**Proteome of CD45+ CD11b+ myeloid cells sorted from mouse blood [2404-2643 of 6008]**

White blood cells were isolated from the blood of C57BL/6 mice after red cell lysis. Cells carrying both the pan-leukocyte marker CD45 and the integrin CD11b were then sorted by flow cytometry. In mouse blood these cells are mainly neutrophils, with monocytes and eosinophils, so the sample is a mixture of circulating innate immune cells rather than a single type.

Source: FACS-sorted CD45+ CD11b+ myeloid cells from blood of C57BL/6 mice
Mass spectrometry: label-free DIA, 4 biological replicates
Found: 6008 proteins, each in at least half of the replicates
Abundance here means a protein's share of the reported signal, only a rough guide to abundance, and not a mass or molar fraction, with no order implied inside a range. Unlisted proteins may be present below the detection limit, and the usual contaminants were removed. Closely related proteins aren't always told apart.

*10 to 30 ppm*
Aacs
Abca13
Abcd3
Abraxas2
Acbd3
Ache
Agfg1
Ak3
Akap13
Akap8l
Alad
Ankzf1
Apoe
Arhgap15
Asap1
Atg16l2
Atg3
Atp5me
Atp5mg
Atp6v1c1
B3gat3
Brd4
Bri3bp
Bsg
Casp6
Cblb
Ccdc126
Ccr1
Cd101
Cd36
Cd74
Cdc40
Cdc5l
Cdk5
Cdk9
Celf1
Cenpv
Cep135
Ces1d
Chst12
Chtop
Ckap5
Clec4a
Cnpy2
Copz1
Ctsc
Cwc15
Cyb5r4
Dbr1
Dguok
Dhodh
Dmxl2
Dpp4
Dsp
Dusp12
Edf1
Eif2b2
Eif2b3
Eif3i
Eif3j1/Eif3j2
Eif5b
Elp1
Emilin2
Erlin1
Erp44
Exoc2
Fabp4
Fbln7
Fhod1
Fiz1
Fli1
Fn3krp
Gabarapl2
Gar1
Gclc
Gfra2
Gga3
Gipc1
Gmds
Golt1b
Grk6
Gss
Gxylt1
Hal
Hdac2
Hmga1
Hpx
Hspb1
Htt
Ifit1bl2
Ifitm2
Immt
Inppl1
Irak3
Isoc1
Itih4
Kbtbd11
Lipe
Lrch3
Lrrk2
Ltbp4
Map3k4
Mapkapk3
Mau2
Mesd
Mgam
Mgat2
Mgat5
Mindy2
Mix23
Mob4
Mrps30
Mtor
Mug1
Mvb12a
Ncaph
Ncbp3
Ndufaf2
Ndufs5
Nek7
Nek9
Niban2
Nit1
Nmd3
Nme3
Nop56
Nop58
Npepl1
Nsun2
Nudt16l1
Nudt9
Numb
Nup35
Nup43
Nup85
Nup88
Ogfrl1
Osbpl11
Otub1
Otulinl
Oxa1l
Pafah2
Pdcd6
Pdk1
Pdlim7
Pex3
Phactr2
Pip4k2c
Pitrm1
Plcl2
Plekha2
Pogz
Poldip3
Ppm1a
Ppp2r5c
Prf1
Prpf31
Prpf38b
Prpf6
Prpsap2
Prxl2a
Psmd8
Psmd9
Psmg1
Psmg2
Ptp4a2
Ptpn22
Ptpn7
Ptprg
Ptprk
Pxdn
Pycr2
Qki
Rab19
Rab29
Rad21
Rassf5
Rbm15
Reck
Rel
Ripk1
Rnf31
Rpa1
Rpl28
Rps6kb2
Rrm1
Rxrb
Safb2
Sar1b
Sec16a
Sell
Serpina3k
Serpinb2
Shc1
Sipa1
Sirt2
Slc16a1
Slc66a3
Smap2
Smarca4
Smarcal1
Snw1
Snx17
Sos2
Sp140
Srgap2
Srsf11
Strn3
Sun1
Supt4h1a/Supt4h1b
Sytl1
Taf4
Tbk1
Tfeb
Tgm2
Thbs3
Thoc2
Thumpd3
Tm7sf3
Tmbim6
Tmcc1
Tnpo3
Traf2
Trex1
Trim25
Trip13
Trip4
Txndc5
U2surp
Ube3c
Uckl1
Uqcrb
Usp15
Usp4
Vps26c
Vps41
Washc2
Wdr73
Wdr77
Znf346